# SPP3B (Probable sucrose-phosphatase 3b) in Arabidopsis thaliana [Q93XN8]

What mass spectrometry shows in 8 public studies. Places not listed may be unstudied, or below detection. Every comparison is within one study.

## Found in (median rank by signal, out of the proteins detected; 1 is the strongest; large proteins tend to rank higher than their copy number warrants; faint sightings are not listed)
seedling: #2900 of 6200 (4 studies, 1600 to 4200)
shoot: #3400 of 6100 (2 studies, 2800 to 3900)

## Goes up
24 h white light vs 0 h (etiolated), in whole seedlings of Arabidopsis thaliana Col-0 grown 3 days in the dark: 1.8x (n=3)
72 h white light vs 0 h (etiolated), in whole seedlings of Arabidopsis thaliana Col-0 grown 3 days in the dark: 2.5x (n=3)

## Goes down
nitrogen starvation vs control with nitrogen, in Arabidopsis thaliana Col-0 plants: 1.5x (n=4)